# Mus musculus Chrne – Acetylcholine receptor subunit epsilon

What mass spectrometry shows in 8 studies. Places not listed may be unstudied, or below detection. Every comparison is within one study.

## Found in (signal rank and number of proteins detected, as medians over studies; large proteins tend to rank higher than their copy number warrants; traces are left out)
left ventricle  #2700 of 4800 (1 study)
lung  #3800 of 7400 (2 studies, 3200 to 4400)
liver  #3700 of 6400 (5 studies, 800 to 5100)

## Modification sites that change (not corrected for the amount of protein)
S373 phosphorylation (P20782): compound 258 (2 h) vs vehicle (2 h), in muscle bundles of mice: 1.9-fold higher (n=5)